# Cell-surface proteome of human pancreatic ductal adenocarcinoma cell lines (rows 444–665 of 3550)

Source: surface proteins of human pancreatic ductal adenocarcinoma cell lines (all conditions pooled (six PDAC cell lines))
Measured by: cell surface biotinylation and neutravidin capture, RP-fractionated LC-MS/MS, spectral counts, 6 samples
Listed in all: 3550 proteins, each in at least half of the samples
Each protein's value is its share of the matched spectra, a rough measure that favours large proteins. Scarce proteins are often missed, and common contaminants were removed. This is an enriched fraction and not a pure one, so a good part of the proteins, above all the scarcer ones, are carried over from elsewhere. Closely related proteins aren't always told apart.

DNA repair nuclease/redox regulator APEX1 (APEX1): 0.042%; Elongation factor 1-delta (EEF1D): 0.042%; Thioredoxin-dependent peroxide reductase, mitochondrial (PRDX3): 0.042%; Pre-mRNA-processing-splicing factor 8 (PRPF8): 0.041%; Isoform of Q16555, Dihydropyrimidinase-related protein 2 (DPYSL2): 0.041%; Interferon regulatory factor 2-binding protein 2 (IRF2BP2): 0.041%; Protein FAM136A (FAM136A): 0.041%; Importin-7 (IPO7): 0.041%; Dihydrolipoyl dehydrogenase, mitochondrial (DLD): 0.041%; DNA replication licensing factor MCM3 (MCM3): 0.041%; Peptidyl-prolyl cis-trans isomerase FKBP2 (FKBP2): 0.041%; Aspartate dehydrogenase domain-containing protein (ASPDH): 0.041%; Adenosine 5'-monophosphoramidase HINT1 (HINT1): 0.041%; CD2-associated protein (CD2AP): 0.041%; Small ribosomal subunit protein uS19 (RPS15): 0.041%; Prostaglandin F2 receptor negative regulator (PTGFRN): 0.041%; Myosin-14 (MYH14): 0.041%; Saccharopine dehydrogenase-like oxidoreductase (SCCPDH): 0.041%; Endoglin (ENG): 0.04%, seen in 3 of 6; Ras-related protein Rab-2A (RAB2A): 0.04%; Polyubiquitin-B (UBB): 0.04%; ERO1-like protein alpha (ERO1A): 0.04%; Heterogeneous nuclear ribonucleoprotein U-like protein 2 (HNRNPUL2): 0.04%; Ras-related protein Rab-14 (RAB14): 0.04%; Farnesyl pyrophosphate synthase (FDPS): 0.04%; PDZ and LIM domain protein 5 (PDLIM5): 0.04%.
Nicastrin (NCSTN): 0.04%; DnaJ homolog subfamily A member 2 (DNAJA2): 0.039%; Plastin-1 (PLS1): 0.039%; Epoxide hydrolase 1 (EPHX1): 0.039%; Integrin alpha-1 (ITGA1): 0.039%, seen in 5 of 6; Leucyl-cystinyl aminopeptidase (LNPEP): 0.039%; 182 kDa tankyrase-1-binding protein (TNKS1BP1): 0.039%; Amyloid beta precursor like protein 2 (APLP2): 0.039%; Afadin (AFDN): 0.039%; Fatty acid-binding protein 5 (FABP5): 0.039%; D-3-phosphoglycerate dehydrogenase (PHGDH): 0.038%; Neural cell adhesion molecule L1 (L1CAM): 0.038%, seen in 5 of 6; Succinate dehydrogenase [ubiquinone] flavoprotein subunit, mitochondrial (SDHA): 0.038%; Polymerase delta-interacting protein 3 (POLDIP3): 0.038%; Leukotriene A-4 hydrolase (LTA4H): 0.038%; Transcription intermediary factor 1-beta (TRIM28): 0.038%; Large ribosomal subunit protein uL4 (RPL4): 0.038%; Dipeptidyl peptidase 1 (CTSC): 0.038%; Tumor necrosis factor receptor superfamily member 10A (TNFRSF10A): 0.037%; Nascent polypeptide-associated complex subunit alpha, muscle-specific form (NACA): 0.037%; Zyxin (ZYX): 0.037%; Adhesion G protein-coupled receptor E5 (ADGRE5): 0.037%; Signal transducer and activator of transcription 1-alpha/beta (STAT1): 0.037%; Acetyl-CoA acetyltransferase, cytosolic (ACAT2): 0.037%; Malate dehydrogenase, cytoplasmic (MDH1): 0.037%; Fumarate hydratase, mitochondrial (FH): 0.037%.
RNA cytosine C(5)-methyltransferase NSUN2 (NSUN2): 0.037%; Endoplasmic reticulum aminopeptidase 1 (ERAP1): 0.037%; Protein disulfide-isomerase A6 (PDIA6): 0.037%; Protein diaphanous homolog 1 (DIAPH1): 0.037%; Activated RNA polymerase II transcriptional coactivator p15 (SUB1): 0.037%; Synaptic vesicle membrane protein VAT-1 homolog (VAT1): 0.037%; Apoptosis-inducing factor 1, mitochondrial (AIFM1): 0.036%; Matrix metalloproteinase-14 (MMP14): 0.036%; Glutamate dehydrogenase 1, mitochondrial (GLUD1): 0.036%; Low-density lipoprotein receptor (LDLR): 0.036%; 14-3-3 protein gamma (YWHAG): 0.036%; Envoplakin (EVPL): 0.035%; Sulfide:quinone oxidoreductase, mitochondrial (SQOR): 0.035%; N-myc-interactor (NMI): 0.035%; Nuclear autoantigenic sperm protein (NASP): 0.035%; Carbonyl reductase [NADPH] 1 (CBR1): 0.035%; ATP synthase peripheral stalk subunit b, mitochondrial (ATP5PB): 0.035%; Macrophage-capping protein (CAPG): 0.035%; Translocation protein SEC63 homolog (SEC63): 0.035%; 26S proteasome non-ATPase regulatory subunit 1 (PSMD1): 0.035%; Small nuclear ribonucleoprotein Sm D1 (SNRPD1): 0.035%; Small ribosomal subunit protein uS11 (RPS14): 0.035%; Microsomal glutathione S-transferase 1 (MGST1): 0.035%; Hexokinase-1 (HK1): 0.035%; High mobility group protein B2 (HMGB2): 0.034%; Thioredoxin-related transmembrane protein 1 (TMX1): 0.034%.
Aspartate--tRNA ligase, cytoplasmic (DARS1): 0.034%; Phosphatidylinositol-binding clathrin assembly protein (PICALM): 0.034%; ATP synthase peripheral stalk subunit OSCP, mitochondrial (ATP5PO): 0.034%; MHC class I polypeptide-related sequence B (MICB): 0.034%, seen in 5 of 6; Ras-related protein Rab-5C (RAB5C): 0.034%; LIM and SH3 domain protein 1 (LASP1): 0.034%; DAZ-associated protein 1 (DAZAP1): 0.034%; Cytosol aminopeptidase (LAP3): 0.033%; Myosin-10 (MYH10): 0.033%, seen in 4 of 6; Splicing factor U2AF 65 kDa subunit (U2AF2): 0.033%; Ataxin-2-like protein (ATXN2L): 0.033%; Eukaryotic translation initiation factor 4B (EIF4B): 0.033%; Ladinin-1 (LAD1): 0.033%, seen in 5 of 6; Sideroflexin-1 (SFXN1): 0.033%; Splicing factor 3A subunit 2 (SF3A2): 0.033%, seen in 5 of 6; THO complex subunit 4 (ALYREF): 0.033%; Argininosuccinate lyase (ASL): 0.033%, seen in 5 of 6; Citrate synthase, mitochondrial (CS): 0.033%; Prosaposin (PSAP): 0.033%; Early endosome antigen 1 (EEA1): 0.032%, seen in 5 of 6; Nucleolar and coiled-body phosphoprotein 1 (NOLC1): 0.032%; Large ribosomal subunit protein uL22 (RPL17): 0.032%; Neutral cholesterol ester hydrolase 1 (NCEH1): 0.032%; Proteasome activator complex subunit 2 (PSME2): 0.032%; Poly(rC)-binding protein 2 (PCBP2): 0.032%; FXYD domain-containing ion transport regulator 5 (FXYD5): 0.032%.
Alpha-2-macroglobulin receptor-associated protein (LRPAP1): 0.032%; Chromobox protein homolog 3 (CBX3): 0.032%; Cytochrome c oxidase subunit 2 (MT-CO2): 0.032%; Plasma membrane calcium-transporting ATPase 4 (ATP2B4): 0.032%; EH domain-containing protein 1 (EHD1): 0.032%; Nucleoside diphosphate kinase A (NME1): 0.032%; Collagen alpha-1(XVII) chain (COL17A1): 0.032%; Myotrophin (MTPN): 0.032%; Hydroxyacyl-coenzyme A dehydrogenase, mitochondrial (HADH): 0.032%; Heterogeneous nuclear ribonucleoprotein Q (SYNCRIP): 0.032%; Large ribosomal subunit protein P2 (RPLP2): 0.032%; Phenylalanine--tRNA ligase beta subunit (FARSB): 0.032%; Small ribosomal subunit protein eS24 (RPS24): 0.032%; Large ribosomal subunit protein eL32 (RPL32): 0.032%; Polyadenylate-binding protein 1 (PABPC1): 0.031%; ATP-dependent RNA helicase DDX39A (DDX39A): 0.031%; Bone marrow stromal antigen 2 (BST2): 0.031%, seen in 5 of 6; Small ribosomal subunit protein uS13 (RPS18): 0.031%; Actin-related protein 2/3 complex subunit 2 (ARPC2): 0.031%; Deoxyribonuclease-1-like 1 (DNASE1L1): 0.031%; Cytochrome c (CYCS): 0.031%; Four and a half LIM domains protein 2 (FHL2): 0.031%; Splicing factor 1 (SF1): 0.031%; Unconventional myosin-Ic (MYO1C): 0.031%; Tumor necrosis factor receptor superfamily member 6 (FAS): 0.031%; Disintegrin and metalloproteinase domain-containing protein 17 (ADAM17): 0.031%.
Cytochrome c oxidase subunit 5A, mitochondrial (COX5A): 0.031%; Protein LYRIC (MTDH): 0.031%; Tumor necrosis factor receptor superfamily member 10B (TNFRSF10B): 0.031%; Coronin-1B (CORO1B): 0.031%; Transcription factor BTF3 (BTF3): 0.03%; CAAX prenyl protease 1 homolog (ZMPSTE24): 0.03%; Cell surface hyaluronidase CEMIP2 (CEMIP2): 0.03%; Tumor necrosis factor receptor superfamily member 5 (CD40): 0.03%; Heterogeneous nuclear ribonucleoprotein H (HNRNPH1): 0.03%; Inosine-5'-monophosphate dehydrogenase 2 (IMPDH2): 0.03%; F-actin-capping protein subunit beta (CAPZB): 0.03%; Nectin-3 (NECTIN3): 0.03%, seen in 5 of 6; Protein NipSnap homolog 1 (NIPSNAP1): 0.03%; Rho GDP-dissociation inhibitor 2 (ARHGDIB): 0.03%, seen in 5 of 6; Alcohol dehydrogenase class-3 (ADH5): 0.03%; Mitochondrial import receptor subunit TOM70 (TOMM70): 0.03%; Na(+)/H(+) exchange regulatory cofactor NHE-RF1 (NHERF1): 0.03%; Tight junction protein 2 (TJP2): 0.03%, seen in 5 of 6; Na(+)/H(+) exchange regulatory cofactor NHE-RF2 (NHERF2): 0.03%; Leucine-rich repeat-containing protein 59 (LRRC59): 0.029%; Coatomer subunit delta (ARCN1): 0.029%; Isoform of P27635, 60S ribosomal protein L10 (RPL10): 0.029%; Serpin B6 (SERPINB6): 0.029%; Far upstream element-binding protein 3 (FUBP3): 0.029%; Glycerol-3-phosphate dehydrogenase, mitochondrial (GPD2): 0.029%; Cysteine--tRNA ligase, cytoplasmic (CARS1): 0.029%.
Flavin reductase (NADPH) (BLVRB): 0.029%; Nuclear migration protein nudC (NUDC): 0.029%; C-type mannose receptor 2 (MRC2): 0.029%, seen in 4 of 6; Metal transporter CNNM3 (CNNM3): 0.029%; Leucine--tRNA ligase, cytoplasmic (LARS1): 0.029%; Heterogeneous nuclear ribonucleoprotein D-like (HNRNPDL): 0.029%; Small ribosomal subunit protein eS1 (RPS3A): 0.029%; Large ribosomal subunit protein uL30 (RPL7): 0.029%; Splicing factor 3A subunit 1 (SF3A1): 0.029%; Phosphoglucomutase-1 (PGM1): 0.029%; Crk-like protein (CRKL): 0.029%; Tumor protein D54 (TPD52L2): 0.029%; Protein SET (SET): 0.029%; Lanosterol 14-alpha demethylase (CYP51A1): 0.029%; Protein DEK (DEK): 0.028%; Phosphatidylethanolamine-binding protein 1 (PEBP1): 0.028%; ATP synthase F(0) complex subunit e, mitochondrial (ATP5ME): 0.028%; Amphoterin-induced protein 2 (AMIGO2): 0.028%; Complex I assembly factor ACAD9, mitochondrial (ACAD9): 0.028%; Transmembrane protein 214 (TMEM214): 0.028%; Ceruloplasmin (CP): 0.028%, seen in 5 of 6; Signal recognition particle receptor subunit beta (SRPRB): 0.028%; Microtubule-actin cross-linking factor 1, isoforms 1/2/3/4/5 (MACF1): 0.028%; Cell division control protein 42 homolog (CDC42): 0.028%; Laminin subunit beta-1 (LAMB1): 0.028%; Protein RCC2 (RCC2): 0.028%.
Mitochondrial adenyl nucleotide antiporter SLC25A24 (SLC25A24): 0.028%; Cytosolic non-specific dipeptidase (CNDP2): 0.028%; Mucin-16 (MUC16): 0.028%, seen in 5 of 6; 2-oxoglutarate dehydrogenase complex component E1 (OGDH): 0.028%; Glutathione S-transferase kappa 1 (GSTK1): 0.028%; Myristoylated alanine-rich C-kinase substrate (MARCKS): 0.028%, seen in 5 of 6; NADH dehydrogenase [ubiquinone] 1 beta subcomplex subunit 9 (NDUFB9): 0.027%; Dolichyl-diphosphooligosaccharide--protein glycosyltransferase 48 kDa subunit (DDOST): 0.027%; Ran-specific GTPase-activating protein (RANBP1): 0.027%; Cathepsin B (CTSB): 0.027%; Eukaryotic translation initiation factor 3 subunit G (EIF3G): 0.027%; SUMO-activating enzyme subunit 2 (UBA2): 0.027%; Tight junction protein 1 (TJP1): 0.027%; Nucleoprotein TPR (TPR): 0.027%; 3-ketoacyl-CoA thiolase, mitochondrial (ACAA2): 0.027%; Lymphocyte function-associated antigen 3 (CD58): 0.027%; GMP synthase [glutamine-hydrolyzing] (GMPS): 0.027%; Poly [ADP-ribose] polymerase 1 (PARP1): 0.027%; CAP-Gly domain-containing linker protein 2 (CLIP2): 0.027%; Prohibitin-2 (PHB2): 0.027%; Pyruvate dehydrogenase E1 component subunit beta, mitochondrial (PDHB): 0.027%; Secernin-1 (SCRN1): 0.027%; Transmembrane emp24 domain-containing protein 10 (TMED10): 0.027%; Nuclear pore complex protein Nup50 (NUP50): 0.026%; Eukaryotic translation initiation factor 3 subunit I (EIF3I): 0.026%; Small ribosomal subunit protein uS17 (RPS11): 0.026%.
Asparagine--tRNA ligase, cytoplasmic (NARS1): 0.026%; Small ribosomal subunit protein eS27 (RPS27): 0.026%; Transport and Golgi organization protein 1 homolog (MIA3): 0.026%; Serine--tRNA ligase, cytoplasmic (SARS1): 0.026%; Eukaryotic translation initiation factor 3 subunit H (EIF3H): 0.026%; Small ribosomal subunit protein eS25 (RPS25): 0.026%; Thioredoxin domain-containing protein 12 (TXNDC12): 0.026%; Mucin-4 (MUC4): 0.026%; Cytosolic purine 5'-nucleotidase (NT5C2): 0.026%; Sequestosome-1 (SQSTM1): 0.026%; HLA class II histocompatibility antigen, DR alpha chain (HLA-DRA): 0.026%, seen in 3 of 6; Large ribosomal subunit protein uL13 (RPL13A): 0.026%; Isoform of P80303, Nucleobindin 2, isoform CRA_b (NUCB2): 0.026%, seen in 4 of 6; Histone H2B type 1-K (H2BC12): 0.026%.